**BTAF1 Uncharacterized protein in Sus scrofa**

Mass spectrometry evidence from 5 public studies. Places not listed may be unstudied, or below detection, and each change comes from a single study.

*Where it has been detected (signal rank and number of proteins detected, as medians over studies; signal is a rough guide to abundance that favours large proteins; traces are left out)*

* granulosa cells	#1200 of 4300 (1 study)
* pancreatic ductal organoids	#3800 of 8300 (1 study)
* endometrium	#3000 of 5100 (1 study)
* anterior pituitary cells	#3800 of 6400 (1 study)

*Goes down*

* 240 days vs 60 days of age, in backfat of Ningxiang barrow pigs: 1.5× (n=3)